**GRID2-targeted versus untargeted photosensitizer in in vivo photo-proximity labeling of mouse cerebellum**

Photo-proximity labeling was performed in living mouse cerebellum with a biotinylated labeling reagent. The photosensitizer was either attached to a nanobody against the glutamate receptor delta-2 subunit (GRID2) or given as a free, untargeted photosensitizer. Comparing the two separates proteins labeled because they lie near GRID2 from those labeled anywhere the photosensitizer reaches. Biotinylated proteins were enriched from the tissue.

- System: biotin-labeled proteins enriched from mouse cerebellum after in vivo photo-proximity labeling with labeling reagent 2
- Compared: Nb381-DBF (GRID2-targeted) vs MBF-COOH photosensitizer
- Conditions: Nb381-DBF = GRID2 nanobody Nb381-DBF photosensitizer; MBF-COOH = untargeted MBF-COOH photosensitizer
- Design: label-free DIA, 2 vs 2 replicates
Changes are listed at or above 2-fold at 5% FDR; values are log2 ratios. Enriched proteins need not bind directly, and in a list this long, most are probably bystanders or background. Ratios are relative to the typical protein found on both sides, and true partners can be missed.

Of 1566 proteins compared, 114 were enriched.

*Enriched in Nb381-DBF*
{"symbol": "Grid2", "protein_id": "Q61625", "protein": "Glutamate receptor ionotropic, delta-2", "log2_ratio": "+5.7", "consistent_replicates": "2/2"}
{"symbol": "Nrxn2", "protein_id": "E9Q7X7", "protein": "Neurexin-2", "log2_ratio": "+5.6", "consistent_replicates": "2/2"}
{"symbol": "Grm4", "protein_id": "Q68EF4", "protein": "Metabotropic glutamate receptor 4", "log2_ratio": "+4.7", "consistent_replicates": "2/2"}
{"symbol": "Olfm1", "protein_id": "O88998", "protein": "Noelin", "log2_ratio": "+4.4", "consistent_replicates": "2/2"}
{"symbol": "Nrxn1", "protein_id": "Q9CS84", "protein": "Neurexin-1", "log2_ratio": "+3.8", "consistent_replicates": "2/2"}
{"symbol": "Cacna2d2", "protein_id": "Q6PHS9", "protein": "Voltage-dependent calcium channel subunit alpha-2/delta-2", "log2_ratio": "+3.8", "consistent_replicates": "2/2"}
{"symbol": "Dpp10", "protein_id": "Q6NXK7", "protein": "Inactive dipeptidyl peptidase 10", "log2_ratio": "+3.6", "consistent_replicates": "2/2"}
{"symbol": "Cbln3", "protein_id": "Q9JHG0", "protein": "Cerebellin-3", "log2_ratio": "+3.6", "consistent_replicates": "2/2"}
{"symbol": "Cbln1", "protein_id": "Q9R171", "protein": "Cerebellin-1", "log2_ratio": "+3.6", "consistent_replicates": "2/2"}
{"symbol": "Fat2", "protein_id": "Q5F226", "protein": "Protocadherin Fat 2", "log2_ratio": "+3.1", "consistent_replicates": "2/2"}
{"symbol": "Gria3", "protein_id": "Q9Z2W9", "protein": "Glutamate receptor 3", "log2_ratio": "+3.1", "consistent_replicates": "2/2"}
{"symbol": "Ptprd", "protein_id": "Q64487", "protein": "Receptor-type tyrosine-protein phosphatase delta", "log2_ratio": "+2.9", "consistent_replicates": "2/2"}
{"symbol": "Arhgef33", "protein_id": "Q8BW86", "protein": "Rho guanine nucleotide exchange factor 33", "log2_ratio": "+2.8", "consistent_replicates": "2/2"}
{"symbol": "Syt3", "protein_id": "O35681", "protein": "Synaptotagmin-3", "log2_ratio": "+2.7", "consistent_replicates": "2/2"}
{"symbol": "Nrxn3", "protein_id": "Q6P9K9", "protein": "Neurexin-3", "log2_ratio": "+2.6", "consistent_replicates": "2/2"}
{"symbol": "Thy1", "protein_id": "P01831", "protein": "Thy-1 membrane glycoprotein", "log2_ratio": "+2.6", "consistent_replicates": "2/2"}
{"symbol": "Grid2ip", "protein_id": "Q0QWG9", "protein": "Delphilin", "log2_ratio": "+2.5", "consistent_replicates": "2/2"}
{"symbol": "Dpp6", "protein_id": "Q9Z218", "protein": "A-type potassium channel modulatory protein DPP6", "log2_ratio": "+2.5", "consistent_replicates": "2/2"}
{"symbol": "Cntnap4", "protein_id": "Q99P47", "protein": "Contactin-associated protein-like 4", "log2_ratio": "+2.4", "consistent_replicates": "2/2"}
{"symbol": "Ptprs", "protein_id": "B0V2N1", "protein": "Receptor-type tyrosine-protein phosphatase S", "log2_ratio": "+2.4", "consistent_replicates": "2/2"}
{"symbol": "Gabbr1", "protein_id": "Q9WV18", "protein": "Gamma-aminobutyric acid type B receptor subunit 1", "log2_ratio": "+2.3", "consistent_replicates": "2/2"}
{"symbol": "Shank1", "protein_id": "D3YZU1", "protein": "SH3 and multiple ankyrin repeat domains protein 1", "log2_ratio": "+2.3", "consistent_replicates": "2/2"}
{"symbol": "Gabbr2", "protein_id": "Q80T41", "protein": "Gamma-aminobutyric acid type B receptor subunit 2", "log2_ratio": "+2.3", "consistent_replicates": "2/2"}
{"symbol": "Ptprz1", "protein_id": "B9EKR1", "protein": "Receptor-type tyrosine-protein phosphatase zeta", "log2_ratio": "+2.2", "consistent_replicates": "2/2"}
{"symbol": "Nlgn2", "protein_id": "Q69ZK9", "protein": "Neuroligin-2", "log2_ratio": "+2.2", "consistent_replicates": "2/2"}
{"symbol": "Cask", "protein_id": "O70589", "protein": "Peripheral plasma membrane protein CASK", "log2_ratio": "+2.2", "consistent_replicates": "2/2"}
{"symbol": "Shank2", "protein_id": "Q80Z38", "protein": "SH3 and multiple ankyrin repeat domains protein 2", "log2_ratio": "+2.1", "consistent_replicates": "2/2"}
{"symbol": "Bsg", "protein_id": "P18572", "protein": "Basigin", "log2_ratio": "+2.1", "consistent_replicates": "2/2"}
{"symbol": "Grm1", "protein_id": "P97772", "protein": "Metabotropic glutamate receptor 1", "log2_ratio": "+1.9", "consistent_replicates": "2/2"}
{"symbol": "Cadps2", "protein_id": "Q8BYR5", "protein": "Calcium-dependent secretion activator 2", "log2_ratio": "+1.9", "consistent_replicates": "2/2"}
{"symbol": "Gria1", "protein_id": "P23818", "protein": "Glutamate receptor 1", "log2_ratio": "+1.9", "consistent_replicates": "2/2"}
{"symbol": "Unc13a", "protein_id": "Q4KUS2", "protein": "Protein unc-13 homolog A", "log2_ratio": "+1.8", "consistent_replicates": "2/2"}
{"symbol": "Gria2", "protein_id": "P23819", "protein": "Glutamate receptor 2", "log2_ratio": "+1.8", "consistent_replicates": "2/2"}
{"symbol": "Lrp1", "protein_id": "Q91ZX7", "protein": "Prolow-density lipoprotein receptor-related protein 1", "log2_ratio": "+1.6", "consistent_replicates": "2/2"}
{"symbol": "Srrm1", "protein_id": "Q52KI8", "protein": "Serine/arginine repetitive matrix protein 1", "log2_ratio": "+1.5", "consistent_replicates": "2/2"}
{"symbol": "Ppfia2", "protein_id": "Q8BSS9", "protein": "Liprin-alpha-2", "log2_ratio": "+1.5", "consistent_replicates": "2/2"}
{"symbol": "Dlgap4", "protein_id": "B1AZP2", "protein": "Disks large-associated protein 4", "log2_ratio": "+1.5", "consistent_replicates": "2/2"}
{"symbol": "Brsk2", "protein_id": "Q69Z98", "protein": "Serine/threonine-protein kinase BRSK2", "log2_ratio": "+1.5", "consistent_replicates": "2/2"}
{"symbol": "Dlg2", "protein_id": "Q91XM9", "protein": "Disks large homolog 2", "log2_ratio": "+1.5", "consistent_replicates": "2/2"}
{"symbol": "Vps13c", "protein_id": "Q8BX70", "protein": "Intermembrane lipid transfer protein VPS13C", "log2_ratio": "+1.5", "consistent_replicates": "2/2"}
{"symbol": "Agrn", "protein_id": "A2ASQ1", "protein": "Agrin", "log2_ratio": "+1.5", "consistent_replicates": "2/2"}
{"symbol": "Nf1", "protein_id": "Q04690", "protein": "Neurofibromin", "log2_ratio": "+1.4", "consistent_replicates": "2/2"}
{"symbol": "Syt7", "protein_id": "Q9R0N7", "protein": "Synaptotagmin-7", "log2_ratio": "+1.4", "consistent_replicates": "2/2"}
{"symbol": "H1-0", "protein_id": "P10922", "protein": "Histone H1.0", "log2_ratio": "+1.4", "consistent_replicates": "2/2"}
{"symbol": "Nrcam", "protein_id": "Q810U4", "protein": "Neuronal cell adhesion molecule", "log2_ratio": "+1.3", "consistent_replicates": "2/2"}
{"symbol": "Acaca", "protein_id": "Q5SWU9", "protein": "Acetyl-CoA carboxylase 1", "log2_ratio": "+1.3", "consistent_replicates": "2/2"}
{"symbol": "Mtnd5", "protein_id": "P03921", "protein": "NADH-ubiquinone oxidoreductase chain 5", "log2_ratio": "+1.3", "consistent_replicates": "2/2"}
{"symbol": "Slc1a4", "protein_id": "O35874", "protein": "Neutral amino acid transporter A", "log2_ratio": "+1.3", "consistent_replicates": "2/2"}
{"symbol": "Dnm2", "protein_id": "P39054", "protein": "Dynamin-2", "log2_ratio": "+1.3", "consistent_replicates": "2/2"}
{"symbol": "Pclo", "protein_id": "Q9QYX7", "protein": "Protein piccolo", "log2_ratio": "+1.3", "consistent_replicates": "2/2"}
{"symbol": "Marcks", "protein_id": "P26645", "protein": "Myristoylated alanine-rich C-kinase substrate", "log2_ratio": "+1.3", "consistent_replicates": "2/2"}
{"symbol": "Rap1b", "protein_id": "Q99JI6", "protein": "Ras-related protein Rap-1b", "log2_ratio": "+1.3", "consistent_replicates": "2/2"}
{"symbol": "Ncam1", "protein_id": "P13595", "protein": "Neural cell adhesion molecule 1", "log2_ratio": "+1.3", "consistent_replicates": "2/2"}
{"symbol": "Trio", "protein_id": "Q0KL02", "protein": "Triple functional domain protein", "log2_ratio": "+1.3", "consistent_replicates": "2/2"}
{"symbol": "Rapgef4", "protein_id": "Q9EQZ6", "protein": "Rap guanine nucleotide exchange factor 4", "log2_ratio": "+1.3", "consistent_replicates": "2/2"}
{"symbol": "Gria4", "protein_id": "Q9Z2W8", "protein": "Glutamate receptor 4", "log2_ratio": "+1.3", "consistent_replicates": "2/2"}
{"symbol": "Ano8", "protein_id": "Q6PB70", "protein": "Anoctamin-8", "log2_ratio": "+1.2", "consistent_replicates": "2/2"}
{"symbol": "Mapk10", "protein_id": "Q61831", "protein": "Mitogen-activated protein kinase 10", "log2_ratio": "+1.2", "consistent_replicates": "2/2"}
{"symbol": "Mcam", "protein_id": "Q8R2Y2", "protein": "Cell surface glycoprotein MUC18", "log2_ratio": "+1.2", "consistent_replicates": "2/2"}
{"symbol": "Dsp", "protein_id": "E9Q557", "protein": "Desmoplakin", "log2_ratio": "+1.2", "consistent_replicates": "2/2"}
{"symbol": "Sirpa", "protein_id": "P97797", "protein": "Tyrosine-protein phosphatase non-receptor type substrate 1", "log2_ratio": "+1.2", "consistent_replicates": "2/2"}
{"symbol": "Cntfr", "protein_id": "O88507", "protein": "Ciliary neurotrophic factor receptor subunit alpha", "log2_ratio": "+1.2", "consistent_replicates": "2/2"}
{"symbol": "Ndufb11", "protein_id": "O09111", "protein": "NADH dehydrogenase [ubiquinone] 1 beta subcomplex subunit 11, mitochondrial", "log2_ratio": "+1.2", "consistent_replicates": "2/2"}
{"symbol": "Slc17a6", "protein_id": "Q8BLE7", "protein": "Vesicular glutamate transporter 2", "log2_ratio": "+1.2", "consistent_replicates": "2/2"}
{"symbol": "Arf6", "protein_id": "P62331", "protein": "ADP-ribosylation factor 6", "log2_ratio": "+1.1", "consistent_replicates": "2/2"}
{"symbol": "Rpl28", "protein_id": "P41105", "protein": "Large ribosomal subunit protein eL28", "log2_ratio": "+1.1", "consistent_replicates": "2/2"}
{"symbol": "Tbpl1", "protein_id": "P62340", "protein": "TATA box-binding protein-like 1", "log2_ratio": "+1.1", "consistent_replicates": "2/2"}
{"symbol": "Vcan", "protein_id": "Q62059", "protein": "Versican core protein", "log2_ratio": "+1.1", "consistent_replicates": "2/2"}
{"symbol": "Cadm4", "protein_id": "Q8R464", "protein": "Cell adhesion molecule 4", "log2_ratio": "+1.1", "consistent_replicates": "2/2"}
{"symbol": "Rabl6", "protein_id": "Q5U3K5", "protein": "Rab-like protein 6", "log2_ratio": "+1.1", "consistent_replicates": "2/2"}
{"symbol": "C1qa", "protein_id": "P98086", "protein": "Complement C1q subcomponent subunit A", "log2_ratio": "+1.1", "consistent_replicates": "2/2"}
{"symbol": "Tmed2", "protein_id": "Q9R0Q3", "protein": "Transmembrane emp24 domain-containing protein 2", "log2_ratio": "+1.1", "consistent_replicates": "2/2"}
{"symbol": "Tnc", "protein_id": "Q80YX1", "protein": "Tenascin", "log2_ratio": "+1.1", "consistent_replicates": "2/2"}
{"symbol": "Slc6a11", "protein_id": "P31650", "protein": "Sodium- and chloride-dependent GABA transporter 3", "log2_ratio": "+1.0", "consistent_replicates": "2/2"}
{"symbol": "Rims1", "protein_id": "Q99NE5", "protein": "Regulating synaptic membrane exocytosis protein 1", "log2_ratio": "+1.0", "consistent_replicates": "2/2"}
{"symbol": "Cacna1b", "protein_id": "O55017", "protein": "Voltage-dependent N-type calcium channel subunit alpha-1B", "log2_ratio": "+1.0", "consistent_replicates": "2/2"}
{"symbol": "Fyttd1", "protein_id": "Q91Z49", "protein": "UAP56-interacting factor", "log2_ratio": "+1.0", "consistent_replicates": "2/2"}
{"symbol": "Cadm3", "protein_id": "Q99N28", "protein": "Cell adhesion molecule 3", "log2_ratio": "+1.0", "consistent_replicates": "2/2"}
{"symbol": "Plppr4", "protein_id": "Q7TME0", "protein": "Phospholipid phosphatase-related protein type 4", "log2_ratio": "+1.0", "consistent_replicates": "2/2"}

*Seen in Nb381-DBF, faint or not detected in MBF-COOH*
{"symbol": "Uba3", "protein_id": "Q8C878", "name": "NEDD8-activating enzyme E1 catalytic subunit", "replicates_detected": "2/2"}
{"symbol": "Thsd7a", "protein_id": "Q69ZU6", "name": "Thrombospondin type-1 domain-containing protein 7A", "replicates_detected": "2/2"}
{"symbol": "Shisa6", "protein_id": "Q3UH99", "name": "Protein shisa-6", "replicates_detected": "2/2"}
{"symbol": "Tmem132a", "protein_id": "Q922P8", "name": "Transmembrane protein 132A", "replicates_detected": "2/2"}
{"symbol": "Ca10", "protein_id": "P61215", "name": "Carbonic anhydrase-related protein 10", "replicates_detected": "2/2"}
{"symbol": "Reln", "protein_id": "Q60841", "name": "Reelin", "replicates_detected": "2/2"}
{"symbol": "Olfm3", "protein_id": "P63056", "name": "Noelin-3", "replicates_detected": "2/2"}
{"symbol": "Grm3", "protein_id": "Q9QYS2", "name": "Metabotropic glutamate receptor 3", "replicates_detected": "2/2"}
{"symbol": "Ntrk3", "protein_id": "Q6VNS1", "name": "NT-3 growth factor receptor", "replicates_detected": "2/2"}
{"symbol": "Mtmr9", "protein_id": "Q9Z2D0", "name": "Myotubularin-related protein 9", "replicates_detected": "2/2"}
{"symbol": "Grid1", "protein_id": "Q61627", "name": "Glutamate receptor ionotropic, delta-1", "replicates_detected": "2/2"}
{"symbol": "Mlst8", "protein_id": "Q9DCJ1", "name": "Target of rapamycin complex subunit LST8", "replicates_detected": "2/2"}
{"symbol": "Astn2", "protein_id": "Q80Z10", "name": "Astrotactin-2", "replicates_detected": "2/2"}
{"symbol": "Syt9", "protein_id": "Q9R0N9", "name": "Synaptotagmin-9", "replicates_detected": "2/2"}
{"symbol": "Lingo1", "protein_id": "Q9D1T0", "name": "Leucine-rich repeat and immunoglobulin-like domain-containing nogo receptor-interacting protein 1", "replicates_detected": "2/2"}
{"symbol": "Card11", "protein_id": "Q8CIS0", "name": "Caspase recruitment domain-containing protein 11", "replicates_detected": "2/2"}
{"symbol": "Elfn2", "protein_id": "Q68FM6", "name": "Protein phosphatase 1 regulatory subunit 29", "replicates_detected": "2/2"}
{"symbol": "Itga3", "protein_id": "Q62470", "name": "Integrin alpha-3", "replicates_detected": "2/2"}
{"symbol": "Cacna2d1", "protein_id": "O08532", "name": "Voltage-dependent calcium channel subunit alpha-2/delta-1", "replicates_detected": "2/2"}
{"symbol": "Igsf21", "protein_id": "Q7TNR6", "name": "Immunoglobulin superfamily member 21", "replicates_detected": "2/2"}
{"symbol": "Erc1", "protein_id": "Q99MI1", "name": "ELKS/Rab6-interacting/CAST family member 1", "replicates_detected": "2/2"}
{"symbol": "Rras", "protein_id": "P10833", "name": "Ras-related protein R-Ras", "replicates_detected": "2/2"}
{"symbol": "Eif4g3", "protein_id": "Q80XI3", "name": "Eukaryotic translation initiation factor 4 gamma 3", "replicates_detected": "2/2"}
{"symbol": "Rtn4rl1", "protein_id": "Q8K0S5", "name": "Reticulon-4 receptor-like 1", "replicates_detected": "2/2"}
{"symbol": "Clec2l", "protein_id": "P0C7M9", "name": "C-type lectin domain family 2 member L", "replicates_detected": "2/2"}
{"symbol": "Itgb1", "protein_id": "P09055", "name": "Integrin beta-1", "replicates_detected": "2/2"}
{"symbol": "Nipa1", "protein_id": "Q8BHK1", "name": "Magnesium transporter NIPA1", "replicates_detected": "2/2"}
{"symbol": "Grin1", "protein_id": "P35438", "name": "Glutamate receptor ionotropic, NMDA 1", "replicates_detected": "2/2"}
{"symbol": "Gpc1", "protein_id": "Q9QZF2", "name": "Glypican-1", "replicates_detected": "2/2"}
{"symbol": "Dmxl1", "protein_id": "Q6PNC0", "name": "DmX-like protein 1", "replicates_detected": "2/2"}
{"symbol": "Tpmt", "protein_id": "O55060", "name": "Thiopurine S-methyltransferase", "replicates_detected": "2/2"}
{"symbol": "Ergic1", "protein_id": "Q9DC16", "name": "Endoplasmic reticulum-Golgi intermediate compartment protein 1", "replicates_detected": "2/2"}
{"symbol": "Nmral1", "protein_id": "Q8K2T1", "name": "NmrA-like family domain-containing protein 1", "replicates_detected": "2/2"}
{"symbol": "Lbr", "protein_id": "Q3U9G9", "name": "Delta(14)-sterol reductase LBR", "replicates_detected": "2/2"}
{"symbol": "Slc9a6", "protein_id": "A1L3P4", "name": "Sodium/hydrogen exchanger 6", "replicates_detected": "2/2"}

GRID2 and neurexin-2 are enriched roughly 50-fold with the targeted photosensitizer. Cerebellins, Grm4, Cacna2d2 and delphilin follow, which matches the known GRID2–cerebellin–neurexin bridge at parallel fibre synapses. A few intracellular proteins such as Uba3 and Tpmt also score and are less obviously connected to the synapse.